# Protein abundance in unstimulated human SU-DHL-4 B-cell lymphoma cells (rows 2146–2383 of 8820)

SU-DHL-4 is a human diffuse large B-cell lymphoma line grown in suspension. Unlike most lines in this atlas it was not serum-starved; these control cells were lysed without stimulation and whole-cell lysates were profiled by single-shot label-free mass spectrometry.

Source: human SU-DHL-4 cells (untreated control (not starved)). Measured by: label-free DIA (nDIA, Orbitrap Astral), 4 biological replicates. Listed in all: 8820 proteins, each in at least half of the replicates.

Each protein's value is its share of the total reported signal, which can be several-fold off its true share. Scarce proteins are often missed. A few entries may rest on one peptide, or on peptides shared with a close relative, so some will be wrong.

PPP6C: 69 ppm; NOL11: 69 ppm; WDR11: 69 ppm; QTRT1: 69 ppm; MESD: 69 ppm; PRPF38B: 69 ppm; RALB: 69 ppm; WDR26: 69 ppm; TSR1: 69 ppm.
LCK: 69 ppm; PTMS: 69 ppm; NPLOC4: 69 ppm; LIG1: 69 ppm; ACSL6: 69 ppm; MRPL11: 69 ppm; TBCD: 69 ppm; PYGB: 69 ppm; UNC119B: 69 ppm.
UAP1L1: 69 ppm; NMD3: 69 ppm; SF3B5: 69 ppm; NBN: 69 ppm; PRKD1: 68 ppm; TMEM30A: 68 ppm; CSNK2A2: 68 ppm; NDUFA12: 68 ppm; USP15: 68 ppm.
LRBA: 68 ppm; SNF8: 68 ppm; DHX30: 68 ppm; DPP9: 68 ppm; TBRG4: 68 ppm; AMPD2: 68 ppm; CUX1: 68 ppm; TBC1D15: 68 ppm; GUK1: 68 ppm.
KPNA4: 68 ppm; KIF22: 68 ppm; NSUN5: 68 ppm; ATAD1: 68 ppm; FCF1: 68 ppm; RPL22L1: 68 ppm; POLD2: 68 ppm; LRRFIP1: 68 ppm; SYNGR1: 68 ppm.
GINS2: 68 ppm; SYMPK: 68 ppm; EIPR1: 67 ppm; GYG1: 67 ppm; GINS3: 67 ppm; MAVS: 67 ppm; PDLIM2: 67 ppm; KIF5C: 67 ppm; THOC1: 67 ppm.
EXOSC9: 67 ppm; SKIC8: 67 ppm; GSS: 67 ppm; LDAH: 67 ppm; SLC35B4: 67 ppm; ABI1: 67 ppm; GAMT: 67 ppm; CD79A: 67 ppm; TPM1: 67 ppm.
MRPL43: 67 ppm; PALM2AKAP2: 67 ppm; BRD4: 67 ppm; SMARCC2: 67 ppm; STK38: 67 ppm; AP2S1: 67 ppm; POLR1D: 67 ppm; SLC12A2: 67 ppm; FTL: 67 ppm.
MGMT: 67 ppm; CHP1: 67 ppm; TIMM17B: 67 ppm; CHMP7: 67 ppm; VPS13C: 67 ppm; DNAJB6: 67 ppm; TP53RK: 67 ppm; RNASEH2A: 66 ppm; APPL1: 66 ppm.
NRF1: 66 ppm; TRMT112: 66 ppm; TMEM123: 66 ppm; RRP1: 66 ppm; MRPS26: 66 ppm; SLC35B2: 66 ppm; CDK16: 66 ppm; MRPL17: 66 ppm; B2M: 66 ppm.
MEPCE: 66 ppm; HYPK: 66 ppm; ATP6V0A1: 66 ppm; PRIM1: 66 ppm; MON2: 66 ppm; ACSL1: 66 ppm; PPCS: 66 ppm; MVK: 66 ppm; TAOK3: 66 ppm.
MYDGF: 66 ppm; ADPRS: 65 ppm; RRP15: 65 ppm; NUCB2: 65 ppm; UBXN4: 65 ppm; GPN1: 65 ppm; DBT: 65 ppm; NKRF: 65 ppm; L2HGDH: 65 ppm.
EIF2B2: 65 ppm; TEX10: 65 ppm; MYO1C: 65 ppm; GABARAPL1: 65 ppm; VAMP3: 65 ppm; ATP5F1E/ATP5F1EP2: 65 ppm; PTK2B: 65 ppm; GOSR2: 65 ppm; PRPSAP1: 65 ppm.
MRPS25: 65 ppm; UPF2: 65 ppm; WDR46: 65 ppm; LRRC57: 64 ppm; KYAT3: 64 ppm; PNO1: 64 ppm; BID: 64 ppm; CHCHD2: 64 ppm; DNTTIP2: 64 ppm.
OTUD6B: 64 ppm; NEMF: 64 ppm; PPP2R2D: 64 ppm; MRPL48: 64 ppm; CASZ1: 64 ppm; POLR2J2: 64 ppm; FRG1: 64 ppm; ACYP1: 64 ppm; ARL2: 64 ppm.
PRP4K: 64 ppm; DNAAF5: 64 ppm; UBE2Q2: 64 ppm; BNIP1: 64 ppm; HECTD4: 64 ppm; PREB: 64 ppm; TIGAR: 64 ppm; TSPO: 64 ppm; EFL1: 64 ppm.
C8orf33: 64 ppm; RBM15: 64 ppm; FAM114A2: 64 ppm; DNAJC2: 64 ppm; GPD2: 63 ppm; IMP4: 63 ppm; PALD1: 63 ppm; HIP1R: 63 ppm; EMC1: 63 ppm.
HGH1: 63 ppm; ARHGEF6: 63 ppm; SLC7A2: 63 ppm; ZC3H15: 63 ppm; GPD1L: 63 ppm; POLR1G: 63 ppm; NDUFS4: 63 ppm; PPIL3: 63 ppm; CERS2: 63 ppm.
SPC24: 63 ppm; TUBGCP3: 63 ppm; PHF5A: 63 ppm; TTC9C: 63 ppm; NELFE: 63 ppm; COASY: 63 ppm; ROCK2: 63 ppm; PDPR: 63 ppm; BRK1: 63 ppm.
TWF1: 63 ppm; RSRC2: 63 ppm; PTPN7: 63 ppm; FBXL18: 63 ppm; CAST: 62 ppm; CMC1: 62 ppm; DOCK5: 62 ppm; PCM1: 62 ppm; UBXN7: 62 ppm.
CHAF1B: 62 ppm; EIF2B5: 62 ppm; CARS2: 62 ppm; SNRNP27: 62 ppm; MEN1: 62 ppm; TLE3: 62 ppm; SLC25A22: 62 ppm; MBOAT7: 62 ppm; MYEF2: 62 ppm.
CDIPT: 62 ppm; NELFA: 62 ppm; DERA: 62 ppm; MRPL16: 62 ppm; UBE3A: 62 ppm; CDK5RAP3: 61 ppm; NDUFAF3: 61 ppm; KPNA6: 61 ppm; DIMT1: 61 ppm.
HDAC7: 61 ppm; YLPM1: 61 ppm; GABPA: 61 ppm; SNAPIN: 61 ppm; SKIC2: 61 ppm; SLC27A4: 61 ppm; RBX1: 61 ppm; CLUH: 61 ppm; UBL4A: 61 ppm.
BICD2: 61 ppm; FKBP15: 61 ppm; WDFY4: 61 ppm; GMPPB: 61 ppm; WDR3: 61 ppm; DCUN1D1: 61 ppm; VAMP7: 61 ppm; CPPED1: 61 ppm; PCYOX1: 60 ppm.
YTHDC1: 60 ppm; REXO2: 60 ppm; PTGES2: 60 ppm; PICALM: 60 ppm; PSMB9: 60 ppm; ANAPC7: 60 ppm; ARMC8: 60 ppm; POLR2L: 60 ppm; EEA1: 60 ppm.
HGS: 60 ppm; NXF1: 60 ppm; VPS4A: 60 ppm; HBS1L: 60 ppm; ALDH1A2: 60 ppm; RUFY1: 60 ppm; EXOSC8: 60 ppm; EPPK1: 60 ppm; DDX52: 60 ppm.
GADD45GIP1: 59 ppm; PITHD1: 59 ppm; NDUFAF4: 59 ppm; PSMB10: 59 ppm.